== tango2 – Transport and Golgi organization protein 2 homolog in Danio rerio ==

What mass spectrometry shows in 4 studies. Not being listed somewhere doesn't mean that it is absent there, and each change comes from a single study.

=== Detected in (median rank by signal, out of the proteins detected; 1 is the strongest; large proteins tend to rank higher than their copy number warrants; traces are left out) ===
* ventricle: no. 1500 of 5000 (1 study)
* PAC2 cells: no. 2100 of 6400 (1 study)
* atrium: no. 2000 of 5300 (1 study)
* embryo: no. 2200 of 3800 (1 study)
* liver: no. 2800 of 5200 (1 study)